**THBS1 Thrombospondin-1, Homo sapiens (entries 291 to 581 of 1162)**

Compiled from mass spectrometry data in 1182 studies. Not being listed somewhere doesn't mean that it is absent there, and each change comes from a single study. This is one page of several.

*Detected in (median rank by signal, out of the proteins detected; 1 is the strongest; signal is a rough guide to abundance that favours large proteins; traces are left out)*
cardiac organoids  rank 1000 of 5200 (2 studies, 850 to 1200)
esophagus  rank 1100 of 5800 (3 studies, 620 to 3500)
heart left ventricle  rank 1000 of 5500 (3 studies, 680 to 1300)
skin  rank 830 of 3400 (9 studies, middle half 650 to 1200)
peripheral nerve  rank 300 of 450 (1 study)
lung  rank 810 of 3200 (10 studies, middle half 580 to 1200)
iPSC-derived skeletal muscle cells  rank 490 of 1200 (1 study)
subcutaneous adipose tissue  rank 800 of 3100 (4 studies, 420 to 840)
low-density neutrophils  rank 800 of 3100 (1 study)
paraganglioma  rank 850 of 3500 (1 study)
H4 cells  rank 1000 of 5100 (1 study)
HaCaT cells  rank 930 of 4100 (6 studies, 260 to 4300)
QH cells  rank 860 of 3500 (1 study)
iPSC-derived astrocytes (Homo sapiens with JC polyomavirus)  rank 1300 of 7600 (1 study)
HK-2 cells (Homo sapiens with Severe acute respiratory syndrome coronavirus 2)  rank 960 of 4300 (1 study)
head and neck squamous cell carcinoma tumor  rank 1400 of 9200 (1 study)
anus  rank 740 of 2600 (1 study)
NCI-H660 cells  rank 1400 of 9500 (1 study)
synovial membrane  rank 1300 of 7000 (1 study)
stem cell-derived cardiomyocyte aggregates  rank 950 of 4000 (1 study)
LS1034 cells  rank 1300 of 7900 (1 study)
ovary  rank 910 of 3600 (2 studies, 780 to 1000)
podocytes  rank 790 of 2700 (2 studies, 530 to 1000)
SQ20B cells  rank 880 of 3200 (1 study)
PANC-1 and stellate cell co-culture  rank 730 of 2200 (1 study)
myocardium  rank 830 of 2800 (1 study)
NCI-H1650 cells  rank 900 of 3300 (1 study)
cancer-associated fibroblasts  rank 1300 of 6700 (2 studies, 120 to 2500)
bronchoalveolar lavage fluid (Homo sapiens with Severe acute respiratory syndrome coronavirus 2)  rank 420 of 720 (1 study)
PL45 cells  rank 790 of 2500 (1 study)
RPE1 cells  rank 860 of 3000 (6 studies, 120 to 1500)
medulloblastoma  rank 1400 of 7700 (2 studies, 610 to 2200)
pericytes  rank 1300 of 6500 (1 study)
SK-MEL-147 cells  rank 1400 of 8000 (1 study)
3D intestinal model  rank 540 of 1100 (1 study)
iPSC-derived cardioids  rank 1100 of 4600 (1 study)
BT-549 cells  rank 1300 of 5900 (4 studies, 1200 to 1600)
ABC-1 cells  rank 950 of 3300 (1 study)
SGBS preadipocytes  rank 840 of 2600 (1 study)
D283 Med cells  rank 1600 of 9600 (1 study)
heart  rank 1100 of 4200 (3 studies, 460 to 2700)
HPNE cells  rank 1200 of 4900 (1 study)
cultured breast cell line  rank 1400 of 6900 (1 study)
tear fluid  rank 880 of 2700 (6 studies, 310 to 2000)
iPSC-derived retinal pigment epithelium  rank 1500 of 7600 (1 study)
3D intestinal model (Homo sapiens with Entamoeba histolytica)  rank 600 of 1200 (1 study)
SF188 cells  rank 910 of 2800 (1 study)
Hs 578T cells  rank 1300 of 5600 (2 studies, 740 to 1900)
aortic smooth muscle cells  rank 1300 of 5300 (1 study)
tear fluid and conjunctival cells  rank 570 of 1100 (1 study)
colon goblet cells  rank 1400 of 6800 (1 study)
proximal tubular epithelial cells  rank 1400 of 6400 (1 study)
cerebrospinal fluid  rank 520 of 890 (8 studies, middle half 450 to 600)
SeAx cells  rank 1000 of 3500 (1 study)
MFM223 and MDA-MB-231 cells  rank 1500 of 6900 (1 study)
low-grade serous ovarian carcinoma cell lines  rank 1300 of 5500 (1 study)
fibroblastic foci  rank 790 of 2000 (2 studies, 680 to 910)
endometrium  rank 1100 of 4000 (1 study)
glioblastoma cells  rank 1400 of 6400 (5 studies, 870 to 1600)
dermal microvascular endothelial cells  rank 1500 of 6700 (2 studies, 44 to 2900)
Calu-3 cells (Homo sapiens with Severe acute respiratory syndrome coronavirus 2)  rank 1600 of 7400 (3 studies, 320 to 1900)
iPSC-derived cardiomyocytes  rank 1200 of 4600 (6 studies, 140 to 3600)
glomerulus  rank 960 of 2700 (2 studies, 950 to 960)
adipocytes  rank 1100 of 3700 (2 studies, 710 to 1500)
monocyte-derived macrophages  rank 1200 of 4300 (3 studies, 170 to 1400)
VCaP cells  rank 1500 of 6300 (2 studies, 480 to 2500)
meningioma  rank 740 of 1600 (2 studies, 460 to 1000)
melanoma  rank 1600 of 7300 (3 studies, 570 to 2300)
skin dermal-epidermal junction  rank 570 of 920 (1 study)
Caco-2 cells  rank 1600 of 6800 (3 studies, 950 to 2500)
semen  rank 670 of 1300 (2 studies, 410 to 940)
Panc 10.05 cells  rank 1400 of 5500 (1 study)
SUM159PT cells  rank 1400 of 5600 (5 studies, 460 to 2900)
retinal pigment epithelium  rank 1600 of 7100 (1 study)
AML blasts  rank 1500 of 5800 (2 studies, 390 to 2600)
VL-17A cells  rank 1500 of 6100 (1 study)
colon submucosa/wall  rank 1100 of 3000 (1 study)
skeletal muscle fibers  rank 1000 of 2400 (1 study)
visceral adipose tissue  rank 960 of 2300 (3 studies, 840 to 1000)
Calu-3 cells  rank 1800 of 7400 (2 studies, 1600 to 1900)
pericytes (Homo sapiens with Human immunodeficiency virus 1 with Severe acute respiratory syndrome coronavirus 2)  rank 1600 of 6500 (1 study)
HSMM-C3 cells  rank 1300 of 4100 (1 study)
SK-N-SH cells (Homo sapiens with Severe acute respiratory syndrome coronavirus 2)  rank 1400 of 4600 (1 study)
uterine fluid  rank 1000 of 2400 (1 study)
dermal interstitial fluid  rank 750 of 1300 (1 study)
exocrine pancreas parenchyma  rank 1000 of 2500 (1 study)
BxPC-3 cells  rank 1000 of 2400 (1 study)
colon  rank 1300 of 3500 (6 studies, 360 to 2600)
SCaBER cells  rank 1600 of 5400 (1 study)
CD4+ T cells  rank 820 of 1500 (2 studies, 140 to 1500)
HGEK-16 gingival keratinocytes (Homo sapiens with Aggregatibacter aphrophilus)  rank 1200 of 3300 (1 study)
bronchoalveolar lavage fluid  rank 940 of 1900 (4 studies, 420 to 2300)
HGEK-16 gingival keratinocytes (Homo sapiens with Aggregatibacter actinomycetemcomitans)  rank 1200 of 3300 (1 study)
pericytes (Homo sapiens with Severe acute respiratory syndrome coronavirus 2)  rank 1800 of 6500 (1 study)
right ventricle myocardium  rank 1100 of 2600 (1 study)
adrenal gland  rank 1700 of 6300 (3 studies, 360 to 1700)
HPAC cells  rank 1400 of 4300 (2 studies, 440 to 2400)
mammary epithelial and breast cancer cell lines  rank 1500 of 4300 (1 study)
interventricular septum  rank 1700 of 5400 (1 study)
LN-229 cells  rank 740 of 1100 (1 study)
high-grade glioma  rank 1300 of 3500 (2 studies, 1300 to 1400)
glioma stem cells  rank 1900 of 7000 (1 study)
aqueous humor  rank 750 of 1100 (3 studies, 260 to 860)
CHP-212 cells  rank 1000 of 1900 (1 study)
SiHa cells  rank 870 of 1400 (1 study)
gastric cancer cell lines  rank 2000 of 7500 (1 study)
seminal vesicle  rank 1000 of 1800 (1 study)
rectal cancer  rank 1500 of 4000 (1 study)
oral squamous cell carcinoma tissue  rank 980 of 1700 (1 study)
SUIT-2 cells  rank 1100 of 2300 (2 studies, 980 to 1300)
patient-derived tumoroids  rank 1900 of 6600 (1 study)
U2OS cells  rank 2000 of 6700 (11 studies, middle half 1400 to 2600)
intestine  rank 1100 of 2200 (1 study)
nasal secretions  rank 900 of 1400 (1 study)
DKFZ-BT40 cells  rank 1800 of 5600 (1 study)
embryonic stem cells  rank 2100 of 7100 (2 studies, 930 to 3200)
THP-1 cells (Homo sapiens with Semliki Forest virus)  rank 1700 of 4900 (1 study)
organotypic epidermis  rank 2000 of 6700 (1 study)
pancreatic cancer cells  rank 1600 of 4000 (1 study)
Caco-2 cells (Homo sapiens with Severe acute respiratory syndrome coronavirus 2)  rank 1800 of 5200 (3 studies, 1500 to 3300)
CD8+ T cells  rank 1300 of 2600 (1 study)
RMG-1 cells  rank 1300 of 2500 (1 study)
Caki-2 cells  rank 1400 of 3300 (1 study)
Hs 766T cells  rank 1200 of 2400 (2 studies)
Capan-2 cells  rank 1200 of 2400 (1 study)
B cells  rank 1800 of 4900 (2 studies, 1600 to 1900)
786-O cells  rank 1000 of 1600 (1 study)
naive T cells  rank 1900 of 5400 (1 study)
A375R cells  rank 1900 of 5600 (1 study)
Burkitt lymphoma tumor  rank 1800 of 4900 (1 study)
MKL-1 cells (Homo sapiens with Merkel cell polyomavirus)  rank 1600 of 3900 (1 study)
embryoid bodies  rank 2500 of 9500 (1 study)
tumor interstitial fluid  rank 1200 of 2200 (1 study)
induced hepatocytes  rank 2000 of 5900 (1 study)
AC16 cells  rank 2100 of 6500 (2 studies, 1400 to 2800)
teratoma  rank 1500 of 3400 (1 study)
hepatocyte-like cells  rank 1500 of 3300 (1 study)
Ewing sarcoma cells  rank 2300 of 7300 (1 study)
H1792 cells  rank 1400 of 2900 (1 study)
EBC-1 cells  rank 1900 of 5000 (2 studies, 750 to 3000)
cancer cell lines  rank 2200 of 6600 (1 study)
LPS141 cells  rank 2200 of 6600 (1 study)
brown adipocytes  rank 1500 of 3100 (1 study)
GP2d cells  rank 2100 of 6200 (1 study)
colon mucosa  rank 1800 of 4200 (3 studies, 1400 to 2300)
left ventricle myocardium  rank 1400 of 2700 (2 studies, 1200 to 1700)
DAOY cells  rank 2100 of 5900 (2 studies, 1500 to 2700)
NCI-H2030 cells  rank 2200 of 6500 (2 studies, 2100 to 2400)
ACH-3P cells  rank 1400 of 2600 (1 study)
cytotrophoblast progenitor cells  rank 1500 of 2900 (1 study)
HepG2 cells  rank 2400 of 7200 (15 studies, middle half 1800 to 3300)
A431 cells  rank 2500 of 7900 (3 studies, 540 to 5000)
NCI-H292 cells  rank 2200 of 6000 (1 study)
melanoma tumor  rank 1500 of 2700 (1 study)
pancreas  rank 2300 of 6200 (3 studies, 1800 to 2700)
pancreatic islets  rank 2000 of 4700 (3 studies, 900 to 3000)
hCMEC/D3 cells  rank 2200 of 5500 (2 studies, 1800 to 2500)
CD34+ hematopoietic stem/progenitor cells  rank 2400 of 7000 (1 study)
prostate  rank 1500 of 2500 (3 studies, 1300 to 3300)
MCF-7 cells  rank 2300 of 6100 (18 studies, middle half 1800 to 3700)
MCF10A cells  rank 2300 of 6000 (6 studies, 2000 to 3300)
cortical organoids  rank 2300 of 6100 (1 study)
Flp-In T-REx 293 cells  rank 2700 of 8300 (1 study)
DLD-1 cells  rank 2500 of 6600 (5 studies, 1700 to 3800)
OVCAR-8 cells  rank 2500 of 6600 (1 study)
skeletal muscle  rank 1700 of 3000 (7 studies, 1100 to 2100)
stem cell-derived islets  rank 2100 of 4700 (1 study)
SaOS-2 cells  rank 2300 of 5400 (2 studies, 460 to 4100)
primary hepatocytes  rank 2300 of 5400 (2 studies, 2100 to 2400)
lymph node  rank 1400 of 2000 (1 study)
LN-18 cells  rank 1500 of 2300 (1 study)
pancreatic duct-like organoids  rank 2200 of 5200 (2 studies, 1600 to 2800)
conventional CD4+ T cells  rank 1700 of 3000 (1 study)
Ramos cells  rank 2500 of 6600 (1 study)
brain  rank 2400 of 5700 (2 studies, 1400 to 3400)
JHOC-5 cells  rank 2600 of 6900 (2 studies, 1700 to 3500)
Huh7 cells  rank 2800 of 7900 (6 studies, 1000 to 4900)
BLM cells  rank 2800 of 7700 (1 study)
BT40 cells  rank 2200 of 4600 (1 study)
ERα-CALUX cells  rank 2200 of 4700 (1 study)
blastocyst  rank 2400 of 5800 (1 study)
HSC-6 cells  rank 1800 of 3200 (1 study)
hepatocyte spheroids  rank 1900 of 3400 (2 studies, 1800 to 2000)
kidney organoids  rank 1900 of 3500 (1 study)
MDA-MB-468 cells  rank 2400 of 5600 (3 studies, 2400 to 5100)
WaGa cells (Homo sapiens with Merkel cell polyomavirus)  rank 2000 of 4000 (1 study)
liver  rank 2300 of 4800 (16 studies, middle half 1300 to 2800)
THP-1 cells  rank 1900 of 3500 (4 studies, 1100 to 3300)
A1847 cells  rank 2200 of 4400 (1 study)
K562 cells  rank 2800 of 7100 (7 studies, 1700 to 4600)
AsPC-1 cells  rank 2200 of 4600 (2 studies, 1300 to 3200)
hematopoietic stem cells  rank 2000 of 3500 (1 study)
MIA PaCa-2 cells  rank 2000 of 3500 (4 studies, 840 to 4100)
A549 cells  rank 2900 of 7400 (10 studies, middle half 2500 to 3900)
exocrine pancreas  rank 2600 of 5800 (2 studies, 1700 to 3400)
LX-2 cells  rank 2900 of 7300 (2 studies, 2200 to 3500)
soleus muscle  rank 2300 of 4700 (2 studies, 1000 to 3600)
HUVEC-CS cells  rank 2600 of 5900 (1 study)
pancreatic ductal adenocarcinoma xenograft (Homo sapiens with Mus musculus)  rank 1800 of 2800 (1 study)
granulosa cells  rank 2200 of 4200 (2 studies, 1600 to 2800)
MDA-MB-231-LM2 cells  rank 2600 of 5600 (1 study)
cultured adipocytes  rank 2700 of 6000 (1 study)
MCF7 and T47D cells  rank 3000 of 7400 (1 study)
A431/CCKBR cells  rank 2100 of 3500 (1 study)
CaOV3 cells  rank 2500 of 5000 (1 study)
urothelial tumoroids  rank 2200 of 3800 (1 study)
pheochromocytoma cells  rank 2100 of 3600 (1 study)
choroid plexus organoids  rank 2800 of 6300 (1 study)
Panc-1 cells  rank 3000 of 7000 (2 studies, 730 to 5200)
AC16 cells (Homo sapiens with Severe acute respiratory syndrome coronavirus 2)  rank 2400 of 4400 (1 study)
Huh7 cells (Homo sapiens with Severe acute respiratory syndrome coronavirus 2)  rank 2800 of 5900 (2 studies, 1800 to 3800)
acute myeloid leukemia cells  rank 2400 of 4300 (1 study)
NIH:OVCAR-3 cells  rank 2600 of 4900 (1 study)
PC-3 cells  rank 3000 of 6600 (6 studies, 800 to 4600)
NT2-D1 cells  rank 2600 of 4800 (1 study)
CD3+ T cells  rank 2100 of 3100 (1 study)
T47D cells  rank 2900 of 5700 (4 studies, 1600 to 3700)
skin tumor  rank 3100 of 6500 (1 study)
HLE-B3 cells  rank 2600 of 4600 (1 study)
A549 cells (Homo sapiens with Simian adenovirus Y25 with Severe acute respiratory syndrome coronavirus 2)  rank 3100 of 6400 (1 study)
2-cell embryo  rank 3000 of 6100 (1 study)
SW480 and SW620 cells  rank 2300 of 3700 (1 study)
right atrial appendage  rank 2400 of 3900 (1 study)
prefrontal cortex  rank 3600 of 8500 (1 study)
H1299 cells  rank 3400 of 7500 (2 studies, 3100 to 3700)
TEX cells  rank 3200 of 6800 (1 study)
memory T cells  rank 2900 of 5500 (1 study)
germinal vesicle oocytes  rank 3100 of 6000 (1 study)
Ewing sarcoma xenograft tumors (Homo sapiens with Mus musculus)  rank 2900 of 5600 (1 study)
left ventricle  rank 2900 of 5300 (4 studies, 1300 to 3300)
colorectal adenoma  rank 2900 of 5200 (2 studies, 2600 to 3100)
transplanted colon organoids  rank 2700 of 4700 (1 study)
LNCaP cells  rank 2800 of 5000 (2 studies, 1600 to 4100)
tonsil  rank 2900 of 5000 (1 study)
bladder cancer cell lines  rank 2900 of 4900 (1 study)
HEL cells  rank 3100 of 5500 (1 study)
OECM-1 cells  rank 3500 of 6700 (1 study)
HAP1 cells  rank 3600 of 7300 (2 studies, 3200 to 4100)
iPSC-derived macrophages  rank 3600 of 7200 (2 studies, 3500 to 3700)
SK-MEL-2 cells  rank 3500 of 6600 (1 study)
SK-BR-3 cells  rank 3200 of 5600 (1 study)
THP-1 macrophages (Homo sapiens with Vaccinia virus)  rank 3700 of 7200 (1 study)
cerebral cortex  rank 3200 of 5500 (2 studies, 3100 to 3300)
NCI-H1975 cells  rank 3900 of 7900 (1 study)
RKO cells  rank 3300 of 5600 (2 studies, 2200 to 4300)
OVCAR-3 cells  rank 4100 of 8700 (2 studies)
A-498 cells  rank 3200 of 5300 (2 studies, 1500 to 5000)
H441 cells  rank 3900 of 7700 (2 studies, 3600 to 4300)
mobilized peripheral blood CD34+ cells  rank 4100 of 8300 (1 study)
cholangiocytes  rank 3900 of 7500 (1 study)
22Rv1 cells  rank 3500 of 6100 (2 studies, 2100 to 5000)
BE(2)-C cells  rank 3900 of 7400 (1 study)
cerebral organoids  rank 3600 of 6100 (1 study)
HEL92.1.7 cells  rank 3500 of 5800 (1 study)
COR-L24 cells  rank 4300 of 8500 (1 study)
HT-29 cells  rank 4300 of 8300 (4 studies, 1700 to 6300)
HPAF-II cells  rank 3300 of 4900 (1 study)
iPSC-derived midbrain progenitor cells  rank 3900 of 6700 (1 study)
BT-474 cells  rank 3600 of 5800 (4 studies, 2700 to 5700)
DU145 cells  rank 3800 of 6200 (2 studies, 3300 to 4200)
KCNR cells  rank 4500 of 8700 (1 study)
sperm  rank 4000 of 6800 (2 studies, 2900 to 5100)
SH-SY5Y cells  rank 4200 of 7500 (5 studies, 1100 to 5600)
THP-1 macrophages  rank 3700 of 5500 (3 studies, 2700 to 4100)
HCT-15 cells  rank 3600 of 5400 (1 study)
QBI-293 cells  rank 4200 of 7000 (1 study)
induced pluripotent stem cells  rank 4400 of 7800 (7 studies, 2700 to 6300)
SEM cells  rank 4600 of 8100 (1 study)
anterior lens capsule  rank 3700 of 5500 (1 study)
293T cells (Homo sapiens with Severe acute respiratory syndrome coronavirus 2)  rank 4400 of 7600 (1 study)
293T cells  rank 4500 of 7600 (1 study)
A549 cells (Homo sapiens with Influenza A virus)  rank 4800 of 8800 (2 studies, 3500 to 6100)
cultured cancer cells  rank 4700 of 8300 (1 study)
BT-20 cells  rank 4700 of 8100 (1 study)
HEK293 cells  rank 4900 of 8900 (5 studies, 3300 to 6600)
1321N1 cells  rank 5500 of 11000 (1 study)
HCCLM3 cells  rank 4100 of 5800 (1 study)
iPSC-derived neurons  rank 4700 of 7500 (2 studies, 4100 to 5300)
KM12SM cells  rank 4400 of 6700 (1 study)
skin organoid epidermis  rank 4600 of 7100 (1 study)
Flp-In 293 cells  rank 4800 of 7700 (1 study)
SW480 cells  rank 4900 of 7800 (2 studies, 3900 to 5900)
prostate cancer organoids  rank 4700 of 7100 (1 study)
WM239A cells  rank 4700 of 7100 (1 study)
SK-MEL-28 cells  rank 5900 of 11000 (1 study)
LNCaP AI cells  rank 4700 of 6700 (1 study)
LP-1 cells  rank 5600 of 8100 (1 study)
LS180 cells  rank 7500 of 11000 (1 study)

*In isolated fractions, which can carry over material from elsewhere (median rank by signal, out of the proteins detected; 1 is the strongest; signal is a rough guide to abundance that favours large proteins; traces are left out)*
HUVEC, culture medium  rank 1 of 3100 (1 study)
SW1573 cells, culture medium  rank 1 of 970 (1 study)
amniotic epithelial cells, culture medium  rank 1 of 890 (1 study)